**Mus musculus Protein zer-1 homolog (Zer1)**

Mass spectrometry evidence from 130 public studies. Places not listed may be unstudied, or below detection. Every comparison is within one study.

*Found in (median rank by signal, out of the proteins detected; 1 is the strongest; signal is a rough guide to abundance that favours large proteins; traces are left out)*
- bone marrow-derived dendritic cells	no. 110 of 3200 (1 study)
- MIN6 cells	no. 1400 of 8300 (1 study)
- rectus femoris muscle	no. 1100 of 2700 (1 study)
- IMG microglial cells	no. 2000 of 8300 (1 study)
- thalamus	no. 2300 of 8800 (1 study)
- primary neurons	no. 3100 of 9200 (1 study)
- soleus muscle	no. 2400 of 5000 (3 studies, 2300 to 3100)
- cerebral cortex	no. 2900 of 6600 (7 studies, 2300 to 4600)
- B cells	no. 3100 of 7500 (1 study)
- midbrain	no. 2600 of 5100 (1 study)
- nucleus accumbens	no. 2700 of 5400 (1 study)
- brain	no. 2900 of 6000 (28 studies, middle half 2700 to 3900)
- prefrontal cortex	no. 2800 of 5600 (4 studies, 2600 to 3600)
- Th2 cells	no. 3300 of 7200 (1 study)
- hippocampus	no. 2800 of 5100 (22 studies, middle half 2500 to 3400)
- striatum	no. 3200 of 6100 (6 studies, 2500 to 3800)
- hypothalamus	no. 3300 of 6300 (5 studies, 2300 to 4200)
- cortex	no. 3100 of 5400 (2 studies, 2900 to 3300)
- hippocampal neurons	no. 3700 of 7300 (2 studies, 3600 to 3800)
- skeletal muscle	no. 3500 of 6600 (2 studies, 3200 to 3900)
- round spermatids	no. 3700 of 7000 (1 study)
- heart left ventricle	no. 2800 of 4200 (1 study)
- lung	no. 4600 of 9400 (2 studies, 4500 to 4700)
- cortical neurons	no. 4100 of 7300 (2 studies, 3800 to 4300)
- dorsal root ganglion	no. 4100 of 7600 (2 studies, 3200 to 5100)
- diaphragm	no. 3800 of 6100 (1 study)
- brown adipose tissue	no. 4000 of 6300 (2 studies, 2700 to 5300)
- cerebellum	no. 4100 of 6700 (4 studies, 2600 to 4800)
- forebrain	no. 4400 of 7600 (1 study)
- ovary	no. 4000 of 5900 (1 study)
- T cells	no. 4500 of 7400 (1 study)
- glomeruli	no. 5300 of 9700 (1 study)
- adipose tissue	no. 4400 of 6500 (1 study)
- spermatocytes	no. 4600 of 7000 (1 study)
- spermatogonia	no. 4700 of 7300 (1 study)
- podocytes	no. 4800 of 7400 (1 study)
- liver	no. 5200 of 8600 (7 studies, 2900 to 5900)
- kidney	no. 5100 of 8300 (2 studies, 4100 to 6100)
- embryo head	no. 4800 of 7400 (1 study)
- colon	no. 5600 of 9400 (2 studies, 5200 to 6000)
- blood progenitor cells	no. 5200 of 8300 (1 study)
- thymus	no. 5200 of 8000 (1 study)
- subcutaneous adipose tissue	no. 5500 of 8700 (1 study)
- spinal cord stem cell cultures	no. 5200 of 7700 (1 study)
- testis	no. 5600 of 8600 (3 studies, 5300 to 7300)
- visceral adipose tissue	no. 5700 of 8700 (1 study)
- somites	no. 5400 of 7800 (1 study)

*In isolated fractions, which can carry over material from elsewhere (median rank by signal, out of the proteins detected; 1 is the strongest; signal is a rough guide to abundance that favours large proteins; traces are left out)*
- hippocampus, cytosol	no. 420 of 7800 (1 study)
- cerebral cortex, cytosol	no. 600 of 8200 (1 study)
- retina, membranes	no. 620 of 4200 (1 study)
- hippocampus, synaptosomes	no. 940 of 8100 (1 study)
- cerebral cortex, synaptosomes	no. 950 of 8100 (1 study)

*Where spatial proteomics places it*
- cytoplasm	liver

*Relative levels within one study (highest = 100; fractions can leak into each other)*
- brain 100, liver 43, kidney 37
- fractions of neural stem cells: cytosol 100, whole 60, nucleus 31

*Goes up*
- CD8 T cells from spleen of mice; Ant2 knockout vs wild type: quantified only in Ant2 knockout (n=5)
- mouse MH22a hepatoma cells; tirapazamine-resistant subline (kept in 5 µM tirapazamine) vs parental line: 1.4× (n=3)
- mouse NIH-3T3 fibroblasts; valinomycin vs vehicle: quantified only in Valinomycin (n=3)

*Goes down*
- primary B cells from mouse lymph nodes, activated in culture; LPS + IL-4 stimulation vs naive: 4.5× (n=3)
- B cells purified from lymph nodes of adult C57BL/6 mice; anti-CD40 + IL-4 (40 h) vs naive: 1.7× (n=3)
- B cells purified from lymph nodes of adult C57BL/6 mice; anti-IgM + anti-CD40 (40 h) vs naive: 1.9× (n=3)
- B cells purified from lymph nodes of adult C57BL/6 mice; anti-IgM + anti-CD40 + IL-4 (40 h) vs naive: 2.3× (n=3)
- B cells purified from lymph nodes of adult C57BL/6 mice; anti-IgM + IL-4 (40 h) vs naive: 1.9× (n=3)
- primary CD4+ T cells from mice transduced with an empty vector; CD3/CD28 activation for 24 h vs non-stimulated, empty vector: 2.3× (n=4)
- primary CD4+ T cells from mice transduced with an empty vector; CD3/CD28 activation for 48 h vs non-stimulated, empty vector: 2.8× (n=4)
- mouse Hepa1-6 hepatoma cells; 6-AN/Cys@ZIF-8 (24 h) vs untreated: 1.6× (n=4)
- mouse NIH-3T3 fibroblasts; valinomycin with oleic acid vs valinomycin alone: quantified only in Valinomycin (n=3)

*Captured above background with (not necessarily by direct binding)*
- streptavidin pull-downs of APEX2-biotinylated proteins from the substantia nigra pars compacta of adult mice with Anxa1-Cre-targeted dopamine neurons; Anxa1-Cre APEX2 pull-down vs Cre-negative control, Lrrk2 G2019S vehicle: quantified only in G2019S vehicle (n=3)

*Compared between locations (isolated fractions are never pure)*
- Mus musculus; kidney vs brain: 2.7× lower (n=2)
- Mus musculus; liver vs brain: 2.4× lower (n=2)
- mouse neural stem cells; nucleus vs cytosol: 3.3× lower (n=4)